Title: Centrosomal protein of 295 kDa (Cep295), Mus musculus

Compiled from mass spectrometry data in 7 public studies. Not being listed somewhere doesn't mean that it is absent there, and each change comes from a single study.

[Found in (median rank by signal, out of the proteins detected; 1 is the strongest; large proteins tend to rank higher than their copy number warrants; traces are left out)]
- thymus | #1400 of 8000 (1 study)
- Th17 cells | #2600 of 6000 (1 study)
- round spermatids | #3100 of 7000 (1 study)
- cortical GFP-negative cells | #2600 of 4700 (1 study)
- testis | #3800 of 8600 (1 study)
- spermatocytes | #4100 of 7000 (1 study)

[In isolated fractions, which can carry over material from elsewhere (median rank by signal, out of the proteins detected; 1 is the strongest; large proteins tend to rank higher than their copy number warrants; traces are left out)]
- hippocampus, synaptic membranes | #620 of 2900 (1 study)

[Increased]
- sorted male germ cells from mouse testis | zygotene vs leptotene spermatocytes | 4-fold (n=3)

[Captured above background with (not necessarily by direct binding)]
- streptavidin pull-downs of APEX2-biotinylated proteins from the substantia nigra pars compacta of adult mice with Anxa1-Cre-targeted dopamine neurons | Anxa1-Cre APEX2 pull-down vs Cre-negative control, Lrrk2 G2019S vehicle | quantified only in G2019S vehicle (n=3)

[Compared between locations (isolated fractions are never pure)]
- Mus musculus synaptic membranes | cerebellum vs hippocampus, males | 3.3-fold lower (n=4)